# Ornithine (entries 1 to 250 of 752)

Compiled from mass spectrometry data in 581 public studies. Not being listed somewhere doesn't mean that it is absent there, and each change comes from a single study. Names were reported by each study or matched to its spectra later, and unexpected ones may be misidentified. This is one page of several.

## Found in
- blood plasma (Homo sapiens): 72 studies
- blood serum (Mus musculus): 36 studies
- blood serum (Homo sapiens): 35 studies
- liver (Mus musculus): 31 studies
- blood plasma (Mus musculus): 25 studies
- heart (Mus musculus): 15 studies
- feces (Homo sapiens): 13 studies
- urine (Homo sapiens): 12 studies
- feces (Mus musculus): 10 studies
- cecal contents (Mus musculus): 10 studies
- kidney (Mus musculus): 9 studies
- gastrocnemius muscle (Mus musculus): 8 studies
- liver (Rattus norvegicus): 8 studies
- cerebrospinal fluid (Homo sapiens): 7 studies
- K562 cells (Homo sapiens): 7 studies
- cultured cells (Escherichia coli): 6 studies
- skeletal muscle (Mus musculus): 6 studies
- lung (Mus musculus): 6 studies
- infected red blood cells (Plasmodium falciparum with Homo sapiens): 6 studies
- blood plasma (Rattus norvegicus): 6 studies
- cultured cells (Saccharomyces cerevisiae): 6 studies
- liver (Homo sapiens): 5 studies
- blood (Homo sapiens): 5 studies
- red blood cells (Homo sapiens): 5 studies
- brain (Mus musculus): 5 studies
- bone marrow-derived macrophages (Mus musculus): 5 studies
- cerebrospinal fluid (Mus musculus): 5 studies
- saliva (Homo sapiens): 4 studies
- left ventricle (Homo sapiens): 4 studies
- MDA-MB-231 cells (Homo sapiens): 4 studies
- urine (Mus musculus): 4 studies
- spleen (Mus musculus): 4 studies
- blood serum (Rattus norvegicus): 4 studies
- feces (microbial community with Homo sapiens): 4 studies
- skeletal muscle (Bos taurus): 3 studies
- MCF7 cells (Homo sapiens): 3 studies
- HEK293T cells (Homo sapiens): 3 studies
- HEK293 cells (Homo sapiens): 3 studies
- leaf (Lactuca sativa): 3 studies
- CD8+ T cells (Mus musculus): 3 studies
- colon (Mus musculus): 3 studies
- cecum (Mus musculus): 3 studies
- hippocampus (Mus musculus): 3 studies
- hippocampus (Rattus norvegicus): 3 studies
- cultured cells (Streptococcus mutans): 3 studies
- shoot (Arabidopsis thaliana): 2 studies
- seedling (Arabidopsis thaliana): 2 studies
- leaf (Arabidopsis thaliana): 2 studies
- L1 larva (Caenorhabditis elegans): 2 studies
- larva (Danio rerio): 2 studies
- liver (Danio rerio): 2 studies
- whole body (Drosophila melanogaster): 2 studies
- head (Drosophila melanogaster): 2 studies
- breast cancer cell lines (Homo sapiens): 2 studies
- kidney cancer cell lines (Homo sapiens): 2 studies
- liver cancer cell lines (Homo sapiens): 2 studies
- prostate cancer cell lines (Homo sapiens): 2 studies
- vitreous humor (Homo sapiens): 2 studies
- fibroblasts (Homo sapiens): 2 studies
- pluripotent stem cells (Homo sapiens): 2 studies
- induced neurons (Homo sapiens): 2 studies
- PC-3 cells (Homo sapiens): 2 studies
- multiple myeloma cells (Homo sapiens): 2 studies
- platelets (Homo sapiens): 2 studies
- xenograft tumor (Homo sapiens with Mus musculus): 2 studies
- right ventricle (Homo sapiens): 2 studies
- cerebellum (Homo sapiens): 2 studies
- A549 cells (Homo sapiens): 2 studies
- SEM cells (Homo sapiens): 2 studies
- cecal contents (Mesocricetus auratus): 2 studies
- bone marrow (Mus musculus): 2 studies
- soleus muscle (Mus musculus): 2 studies
- quadriceps muscle (Mus musculus): 2 studies
- small intestine contents (Mus musculus): 2 studies
- cecal contents (Mus musculus with Clostridium sporogenes): 2 studies
- feces (Mus musculus with Clostridium sporogenes): 2 studies
- heart ventricle (Mus musculus): 2 studies
- brown adipose tissue (Mus musculus): 2 studies
- CD4+ T cells (Mus musculus): 2 studies
- macrophages (Mus musculus): 2 studies
- peritoneal macrophages (Mus musculus): 2 studies
- red blood cells (Mus musculus): 2 studies
- cerebral cortex (Mus musculus): 2 studies
- microglia (Mus musculus): 2 studies
- retina (Mus musculus): 2 studies
- colon contents (Mus musculus): 2 studies
- heart (Rattus norvegicus): 2 studies
- right ventricle (Rattus norvegicus): 2 studies
- cultured cells (Staphylococcus aureus): 2 studies
- leaf (Zea mays): 2 studies
- feces (microbial community with Mus musculus): 2 studies
- sea ice (microbial community): 2 studies
- cultured cells (Acinetobacter johnsonii): 1 study
- cultured cells (Acinetobacter radioresistens): 1 study
- eggs (Aedes albopictus): 1 study
- edible part (Allium cepa): 1 study
- edible part (Allium sativum): 1 study
- bulb (Allium sativum): 1 study
- whole animal (Aphaenogaster picea): 1 study
- whole body (Apis mellifera): 1 study
- gut (Apis mellifera): 1 study
- brain (Apis mellifera): 1 study
- seedling shoots (Arabidopsis thaliana): 1 study
- inflorescence (Arabidopsis thaliana): 1 study
- root (Arabidopsis thaliana): 1 study
- cultured cells (Auxenochlorella protothecoides): 1 study
- cultured cells (Bacillus subtilis): 1 study
- cultured cells (Beauveria bassiana): 1 study
- edible part (Beta vulgaris): 1 study
- blood serum (Bos indicus): 1 study
- blood serum (Bos taurus): 1 study
- blood plasma (Bos taurus): 1 study
- uterine fluid (Bos taurus): 1 study
- hypocotyl explant (Brassica napus): 1 study
- whole animal (Caenorhabditis elegans): 1 study
- duodenum (Canis lupus familiaris): 1 study
- ileum (Canis lupus familiaris): 1 study
- colon (Canis lupus familiaris): 1 study
- rectum (Canis lupus familiaris): 1 study
- blood serum (Canis lupus familiaris): 1 study
- MDCK cells (Canis lupus familiaris): 1 study
- feces (Canis lupus familiaris): 1 study
- blood plasma (Capra hircus): 1 study
- milk (Capra hircus): 1 study
- edible part (Capsicum annuum): 1 study
- whole larvae (Centroptilum triangulifer): 1 study
- protonema (Ceratodon purpureus): 1 study
- edible part (Cicer arietinum): 1 study
- mother bulb (Corydalis yanhusuo): 1 study
- son bulb (Corydalis yanhusuo): 1 study
- embryo (Danio rerio): 1 study
- brain (Danio rerio): 1 study
- eye (Danio rerio): 1 study
- fin (Danio rerio): 1 study
- heart (Danio rerio): 1 study
- intestine (Danio rerio): 1 study
- muscle (Danio rerio): 1 study
- blood serum (Danio rerio): 1 study
- edible part (Daucus carota): 1 study
- larva (Drosophila melanogaster): 1 study
- whole body (Drosophila pseudoobscura): 1 study
- whole body (Drosophila sechellia): 1 study
- whole body (Drosophila simulans): 1 study
- larva (Duponchelia fovealis): 1 study
- larva (Duponchelia fovealis with Beauveria bassiana): 1 study
- cultured cells (Eggerthella lenta): 1 study
- fruit (Eriobotrya japonica): 1 study
- feces (Felis catus): 1 study
- fruit (Fragaria x ananassa): 1 study
- cultured cells (Fragilariopsis cylindrus): 1 study
- cultured cells (Fusobacterium nucleatum): 1 study
- cultured cells (Haemophilus influenzae): 1 study
- latex (Hevea brasiliensis): 1 study
- autonomic ganglia cancer cell lines (Homo sapiens): 1 study
- biliary tract cancer cell lines (Homo sapiens): 1 study
- bone cancer cell lines (Homo sapiens): 1 study
- central nervous system cancer cell lines (Homo sapiens): 1 study
- endometrium cancer cell lines (Homo sapiens): 1 study
- haematopoietic and lymphoid cancer cell lines (Homo sapiens): 1 study
- large intestine cancer cell lines (Homo sapiens): 1 study
- lung cancer cell lines (Homo sapiens): 1 study
- esophagus cancer cell lines (Homo sapiens): 1 study
- ovary cancer cell lines (Homo sapiens): 1 study
- pancreas cancer cell lines (Homo sapiens): 1 study
- pleura cancer cell lines (Homo sapiens): 1 study
- salivary gland cancer cell lines (Homo sapiens): 1 study
- skin cancer cell lines (Homo sapiens): 1 study
- soft tissue cancer cell lines (Homo sapiens): 1 study
- stomach cancer cell lines (Homo sapiens): 1 study
- thyroid cancer cells (Homo sapiens): 1 study
- upper aerodigestive tract cancer cell lines (Homo sapiens): 1 study
- urinary tract cancer cells (Homo sapiens): 1 study
- pancreas (Homo sapiens): 1 study
- scalp (Homo sapiens): 1 study
- glioblastoma stem cells (Homo sapiens): 1 study
- armpit skin surface (Homo sapiens): 1 study
- melanoma cells (Homo sapiens): 1 study
- sputum (Homo sapiens): 1 study
- pancreatic cyst fluid (Homo sapiens): 1 study
- BeWo cells (Homo sapiens): 1 study
- bone marrow plasma (Homo sapiens): 1 study
- HT-29 cells (Homo sapiens): 1 study
- breast milk (Homo sapiens): 1 study
- skeletal muscle (Homo sapiens): 1 study
- HepG2 cells (Homo sapiens): 1 study
- AML cell lines (Homo sapiens): 1 study
- B-cell ALL cell lines (Homo sapiens): 1 study
- B-cell lymphoma cell lines (Homo sapiens): 1 study
- CML cell lines (Homo sapiens): 1 study
- Ewing sarcoma cell lines (Homo sapiens): 1 study
- T-cell ALL cell lines (Homo sapiens): 1 study
- T-cell lymphoma cell lines (Homo sapiens): 1 study
- bile duct cancer cell lines (Homo sapiens): 1 study
- chondrosarcoma cell lines (Homo sapiens): 1 study
- colorectal cancer cell lines (Homo sapiens): 1 study
- endometrial cancer cell lines (Homo sapiens): 1 study
- esophageal cancer cell lines (Homo sapiens): 1 study
- glioma cells (Homo sapiens): 1 study
- other leukemia cell lines (Homo sapiens): 1 study
- NSCLC cell lines (Homo sapiens): 1 study
- small cell lung cancer cells (Homo sapiens): 1 study
- Burkitt lymphoma cell lines (Homo sapiens): 1 study
- diffuse large B-cell lymphoma cell lines (Homo sapiens): 1 study
- Hodgkin lymphoma cell lines (Homo sapiens): 1 study
- medulloblastoma cell lines (Homo sapiens): 1 study
- melanoma cell lines (Homo sapiens): 1 study
- mesothelioma cell lines (Homo sapiens): 1 study
- neuroblastoma cell lines (Homo sapiens): 1 study
- osteosarcoma cell lines (Homo sapiens): 1 study
- ovarian cancer cell lines (Homo sapiens): 1 study
- pancreatic cancer cell lines (Homo sapiens): 1 study
- skin fibroblasts (Homo sapiens): 1 study
- cord blood plasma (Homo sapiens): 1 study
- HTR-8/SVneo cells (Homo sapiens): 1 study
- blood serum (Homo sapiens with Plasmodium falciparum): 1 study
- feces (Homo sapiens with microbial community): 1 study
- OVCAR-8 cells (Homo sapiens): 1 study
- NCI/ADR-RES cells (Homo sapiens): 1 study
- jejunum lumen (Homo sapiens): 1 study
- melanoma xenograft tumor (Homo sapiens with Mus musculus): 1 study
- blood platelets (Homo sapiens): 1 study
- HK-2 cells (Homo sapiens): 1 study
- 786-O cells (Homo sapiens): 1 study
- 786-M1A cells (Homo sapiens): 1 study
- 786-M2A cells (Homo sapiens): 1 study
- HOG cells (Homo sapiens): 1 study
- intestinal lumen (Homo sapiens): 1 study
- stool (Homo sapiens): 1 study
- neutrophils (Homo sapiens): 1 study
- thyroid (Homo sapiens): 1 study
- hPSC-derived Schwann cells (Homo sapiens): 1 study
- fallopian tube epithelial cells (Homo sapiens): 1 study
- ovarian cancer cells (Homo sapiens): 1 study
- BIN-67 cells (Homo sapiens): 1 study
- UOK262 cells (Homo sapiens): 1 study
- A549 cells (Homo sapiens with Rickettsia parkeri): 1 study
- kidney perfusate (Homo sapiens): 1 study
- amniotic fluid (Homo sapiens): 1 study
- inferior temporal gyrus (Homo sapiens): 1 study
- ICC21 cells (Homo sapiens): 1 study
- prostate tumor xenograft (Homo sapiens with Mus musculus): 1 study
- peripheral blood mononuclear cells (Homo sapiens): 1 study
- tumor-associated myeloid cells (Homo sapiens): 1 study
- esophagus (Homo sapiens): 1 study
- rectal tumor (Homo sapiens): 1 study
- KURAMOCHI cells (Homo sapiens): 1 study
- CD8 CAR-T cells (Homo sapiens): 1 study
- feces (Homo sapiens with Campylobacter): 1 study
- primary tumor (Homo sapiens): 1 study
- metastatic tumor (Homo sapiens): 1 study